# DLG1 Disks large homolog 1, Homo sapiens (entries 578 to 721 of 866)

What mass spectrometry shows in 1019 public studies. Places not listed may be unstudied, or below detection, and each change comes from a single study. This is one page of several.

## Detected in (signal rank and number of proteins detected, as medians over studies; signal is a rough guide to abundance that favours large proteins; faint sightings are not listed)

  QBI-293 cells | no. 3700 of 7000 (1 study)
  PLB-985 cells | no. 3400 of 5900 (1 study)
  liver sinusoidal endothelial cells | no. 3700 of 6800 (1 study)
  mammary xenograft tumor (Homo sapiens with Mus musculus) | no. 4000 of 8100 (1 study)
  ES-2 cells | no. 3100 of 4800 (1 study)
  SK-MEL-2 cells | no. 3700 of 6600 (1 study)
  THP-1 cells | no. 3500 of 6100 (7 studies, 190 to 4000)
  NB4 cells | no. 3500 of 6000 (1 study)
  iPSC-derived dopaminergic neurons | no. 4300 of 8800 (1 study)
  A549-ACE2 cells (Homo sapiens with Severe acute respiratory syndrome-related coronavirus) | no. 3400 of 5700 (1 study)
  MEL202 R625G-DEG cells | no. 4100 of 7900 (1 study)
  H460 cells | no. 3200 of 4800 (2 studies, 2100 to 4300)
  KMS-34 cells | no. 3200 of 4700 (1 study)
  CD34+ hematopoietic stem/progenitor cells | no. 3900 of 7000 (1 study)
  OCI-AML5 cells | no. 3600 of 5900 (1 study)
  tumor pericytes | no. 3500 of 5600 (1 study)
  umbilical vein endothelial cells | no. 3600 of 5900 (3 studies, 3600 to 3700)
  ME-1 cells | no. 3600 of 5800 (1 study)
  NCI-H2030 cells | no. 3700 of 6200 (1 study)
  CD4+ T cells | no. 4200 of 7700 (2 studies, 3700 to 4600)
  T cells | no. 3400 of 5100 (1 study)
  IMR-90 cells | no. 4100 of 7500 (1 study)
  HL-60 cells | no. 3600 of 5700 (3 studies, 3300 to 4000)
  MelJuSo cells | no. 3900 of 6700 (1 study)
  iPSC-derived neural cells | no. 4400 of 8300 (1 study)
  KG-1 cells | no. 3800 of 6000 (1 study)
  U1 cells (Homo sapiens with Human immunodeficiency virus 1) | no. 3900 of 6400 (1 study)
  telencephalic organoids | no. 3800 of 5900 (1 study)
  MV4-11 cells | no. 4600 of 8400 (2 studies, 4100 to 5000)
  mobilized peripheral blood CD34+ cells | no. 4600 of 8300 (1 study)
  pleura | no. 3900 of 5500 (1 study)
  EOL-1 cells | no. 4000 of 5900 (1 study)
  MOLM-13 cells | no. 4100 of 5800 (3 studies, 2600 to 4300)
  CD8+ CAR-T cells | no. 4400 of 6400 (1 study)
  THP-1 macrophages (Homo sapiens with Vaccinia virus) | no. 4800 of 7200 (1 study)
  THP-1 macrophages | no. 4900 of 7100 (1 study)
  microglia | no. 5000 of 7200 (1 study)
  leukemic stem/progenitor cells | no. 5300 of 7800 (1 study)

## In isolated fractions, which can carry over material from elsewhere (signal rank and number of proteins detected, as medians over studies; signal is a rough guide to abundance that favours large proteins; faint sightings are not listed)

  iPSC-derived astrocytes, extracellular vesicles | no. 200 of 3600 (1 study)
  HAP1 cells, mitochondria | no. 180 of 2700 (1 study)
  HCT116 cells, membranes | no. 220 of 3800 (1 study)
  A549 cells, early endosomes (Homo sapiens with Influenza A virus) | no. 330 of 7400 (1 study)
  glioma cells, extracellular vesicles | no. 120 of 980 (1 study)
  SW480 cells, extracellular vesicles | no. 160 of 1600 (2 studies, 120 to 190)
  ARPE-19 cells, early endosomes | no. 220 of 2600 (1 study)
  LAPC-4 cells, extracellular vesicles | no. 340 of 5600 (1 study)
  iPSC-derived astrocytes, extracellular vesicles (Homo sapiens with JC polyomavirus) | no. 280 of 3600 (1 study)
  trophectoderm stem cells, extracellular vesicles | no. 250 of 2300 (1 study)
  MDA-MB-231 cells, extracellular vesicles | no. 250 of 2000 (3 studies, 240 to 350)
  NLF cells, plasma membrane | no. 400 of 4300 (1 study)
  Kelly cells, plasma membrane | no. 360 of 3400 (1 study)
  A549 cells, late endosomes (Homo sapiens with Influenza A virus) | no. 530 of 7200 (1 study)
  786-O cells, extracellular vesicles | no. 200 of 690 (1 study)
  Expi293F cells, extracellular vesicles | no. 400 of 2900 (1 study)
  Jurkat cells, extracellular vesicles | no. 530 of 4600 (1 study)
  PANC-1 cells, extracellular vesicles | no. 420 of 2500 (1 study)
  cardiac progenitor cells, extracellular vesicles | no. 310 of 1300 (1 study)
  ARPE-19 cells, late endosomes | no. 420 of 2400 (1 study)
  SH-SY5Y cells, plasma membrane | no. 640 of 4600 (1 study)
  Huh7 cells, nucleus | no. 620 of 4200 (1 study)
  HCT116 cells, nucleus | no. 680 of 4700 (1 study)
  aorta, heparin cation exchange peak | no. 430 of 1900 (1 study)
  plasma cells, cell surface | no. 610 of 3500 (1 study)
  HIPEC cells, extracellular vesicles | no. 490 of 2200 (1 study)
  neuroblastoma xenograft, plasma membrane | no. 710 of 4400 (1 study)
  WI-26 fibroblasts, culture medium | no. 480 of 2000 (1 study)
  SH-SY5Y cells, mitochondria | no. 590 of 3000 (1 study)
  SK-N-BE(2)-C cells, plasma membrane | no. 780 of 4900 (1 study)
  NB-EBC1 cells, plasma membrane | no. 820 of 5000 (1 study)
  N/TERT keratinocytes, cell surface | no. 620 of 2800 (1 study)
  COLO 205 cells, extracellular vesicles | no. 540 of 2100 (1 study)
  HEK293 cells, mitochondria | no. 910 of 5200 (4 studies, 620 to 1500)
  IMR-5 cells, plasma membrane | no. 850 of 4500 (1 study)
  PC-3 cells, extracellular vesicles | no. 610 of 2300 (2 studies, 180 to 1000)
  glioblastoma cells, mitochondria-associated membranes | no. 1100 of 7500 (1 study)
  HIPEC cells, extracellular vesicles (Homo sapiens with Human betaherpesvirus 5) | no. 630 of 2300 (1 study)
  MDA-MB-231 cells, sheddome supernatant | no. 610 of 2100 (1 study)
  retinal pigment epithelium, mitochondria-enriched fraction | no. 900 of 4100 (1 study)
  NBL-S cells, plasma membrane | no. 970 of 4800 (1 study)
  DOK cells, migrasomes | no. 670 of 2300 (1 study)
  white matter, extracellular vesicles | no. 840 of 3500 (1 study)
  HBEC34-KT cells, culture medium | no. 1000 of 5000 (1 study)
  HEK293 cells, chromatin | no. 970 of 4500 (1 study)
  MDA-MB-231 cells, membranes | no. 960 of 4300 (1 study)
  LS1034 cells, culture medium | no. 1100 of 5700 (1 study)
  LNCaP cells, extracellular vesicles | no. 950 of 3800 (1 study)
  spinal cord, synaptoneurosomes | no. 1100 of 5500 (1 study)
  brain white matter, myelin | no. 1100 of 4600 (1 study)
  angular gyrus, Sarkosyl-soluble fraction | no. 1000 of 4000 (1 study)
  NGP cells, plasma membrane | no. 1300 of 5500 (1 study)
  angular gyrus, sarkosyl-insoluble fraction | no. 1500 of 7500 (1 study)
  fibroblasts, organelles (Homo sapiens with Murine respirovirus) | no. 1400 of 6700 (1 study)
  SW480 cells, culture medium | no. 1200 of 5100 (1 study)
  bronchial epithelial cells, mucus | no. 1100 of 4000 (1 study)
  SK-N-AS cells, plasma membrane | no. 1200 of 4400 (1 study)
  nasal epithelial cells, mucus | no. 1100 of 4000 (1 study)
  fibroblasts, organelles | no. 1500 of 6700 (1 study)
  foreskin fibroblasts, nucleus | no. 1200 of 4500 (1 study)
  hippocampus, RIPA buffer extract | no. 1200 of 4200 (1 study)
  fibroblasts, nucleus | no. 1500 of 6600 (1 study)
  PC-3 cells, membranes | no. 1300 of 4600 (1 study)
  RPE1 cells, chromatin | no. 1300 of 4600 (1 study)
  hippocampus, lysis buffer extract | no. 1300 of 4300 (1 study)
  fibroblasts, nucleus (Homo sapiens with Murine respirovirus) | no. 1600 of 6600 (1 study)
  Huh7 cells, cytoplasm | no. 1600 of 5700 (1 study)

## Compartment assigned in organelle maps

  plasma membrane | U2OS cells, MRC-5 cells, fibroblasts, HFFF2 cells, liver, HEK293 cells, SGBS adipocytes, SGBS preadipocytes

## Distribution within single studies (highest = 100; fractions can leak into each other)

  biliary tract cancer cell lines 100, endometrium cancer cell lines 86, esophagus cancer cell lines 85, prostate cancer cell lines 80, down to haematopoietic and lymphoid cancer cell lines 33
  hCMEC/D3 cells plasma membrane 100, hCMEC/D3 cells crude membranes 53, HBMEC/ciB cells plasma membrane 33, HBMEC/ciB cells crude membranes 15
  T47D cells 100, MDA-MB-157 cells 55, SUM149PT cells 52, HCC1419 cells 51, down to HCC38 cells 47
  MDA-MB-231 cells 100, MDA-MB-453 cells 69, HCC1937 cells 63, BT-549 cells 54, down to SUM185PE cells 30
  hepatocytes 100, hepatic stellate cells 81, liver sinusoidal endothelial cells 24, Kupffer cells 3
  HT-29 cells 100, induced pluripotent stem cells 73, RKO cells 47
  HCC1937 cells 100, T47D cells 100, MCF7 cells 18, BT-20 cells 16, down to MDA-MB-415 cells 13
  SET-2 cells 100, KG-1a cells 96, MM1 cells 95, SKM-1 cells 89, down to ML-2 cells 22
  NALM-16 cells 100, P12-ICHIKAWA cells 78, DND-41 cells 74, SUP-B15 cells 73, down to Kasumi-9 cells 27
  fractions of trophectoderm stem cells: extracellular vesicles 100, whole 4, nanovesicles 2
  CAL-33 cells 100, SK-N-AS cells 50, HEK293T cells 42, Jurkat cells 33
  HuH-6 cells 100, SNU-387 cells 89, HepG2 cells 72, SNU-182 cells 67, down to HLE cells 33
  A431 cells 100, NCI-H1975 cells 85, MCF7 cells 69, LPS141 cells 69, down to K562 cells 28
  Panc 10.05 cells 100, HPAC cells 66, SW1990 cells 64, PANC-1 cells 56, down to MIA PaCa-2 cells 21
  Huh-6 cells 100, SNU-387 cells 88, HepG2 cells 72, SNU-182 cells 67, down to HLE cells 33
  NCI-H1975 cells culture medium 100, NCI-H1437 cells culture medium 82, NCI-H23 cells culture medium 34
  JHOC-5 cells 100, SK-OV-3 cells 97, OVSAHO cells 93, IGROV1 cells 91, down to ES-2 cells 28
  fractions of DiFi cells: extracellular vesicles 100, heavy extracellular vesicles 11
  fractions of MDA-MB-231 cells: large extracellular vesicles 100, small extracellular vesicles 81, motile vesicles 70, blebbisomes 34

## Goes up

  22Rv1 prostate cancer cells vs benign RWPE-1 cells, both in MEM — human 22Rv1 prostate cancer cells vs human RWPE-1 benign prostate epithelial cells — 1.5× (n=3)
  PRDX6 knockdown vs control siRNA — human A549 lung carcinoma cells — 1.7× (n=3)
  term vs second trimester gestation — extracellular vesicles isolated from human amniotic fluid — 2.8× (n=6)
  7 days storage vs immediate processing, citrate tube — large extracellular vesicles isolated from blood plasma of healthy adults — quantified only in Citrate 7 d (n=3)
  doxycycline-induced anti-PRSS35 shRNA vs anti-PRSS35 shRNA without doxycycline (DMSO) — extracellular matrix purified from cultured human dermal fibroblasts with inducible shRNA, treated with sorbitol — 1.7× (n=3)
  120 days of differentiation vs undifferentiated stem cells — human neocortex-derived neuroepithelial stem cell cultures — 1.7× (n=2)
  YRDC knockdown vs control knockdown, both in high threonine medium — human GSC456 glioblastoma stem cells — 1.4× (n=4)
  gefitinib-resistant HCC827/GR vs parental HCC827 — human HCC827 lung adenocarcinoma cells — 1.9× (n=3)
  MRPS27 knockout vs wild type — human HEK293 cells — 1.6× (n=4)
  HA-tagged Orf9b expression vs mock, in TOM70 knockdown cells — human HEK293 cells grown on galactose medium — quantified only in KD Orf9b (n=4)
  AIFM1 knockout vs wild type — AIFM1 complex size-exclusion fractions (100-200 kDa) of lysates from human HEK293T cells — quantified only in AIFM1 KO (n=4)
  ionizing radiation-induced senescence vs proliferating cells — human hTERT RPE-1 retinal pigment epithelial cells — 1.6× (n=4)
  serum starvation (0.01% FBS, 1 day) vs complete medium — proliferative early-passage human IMR90 lung fibroblasts — 1.6× (n=3)
  induced hepatocytes vs iPSCs, both control — induced hepatocytes differentiated from human iPSCs in culture vs human induced pluripotent stem cells — 3.1× (n=5)
  day 4 vs day 0 of neuronal differentiation — H9 human embryonic stem cells differentiating into induced neurons by NGN2 induction — 1.4× (n=2)
  day 17 of differentiation vs day 0 — human induced pluripotent stem cells differentiated into keratinocytes in culture — 1.7× (n=5)
  day 9 of differentiation vs day 0 iPSCs — human Ff-I01 iPSCs differentiated into hepatocyte-like cells in 2D culture — 1.4× (n=3)
  day 11 of differentiation vs day 0 iPSCs — human Ff-I01 iPSCs differentiated into hepatocyte-like cells in 2D culture — 1.7× (n=3)
  day 13 of differentiation vs day 0 iPSCs — human Ff-I01 iPSCs differentiated into hepatocyte-like cells in 2D culture — 2.7× (n=3)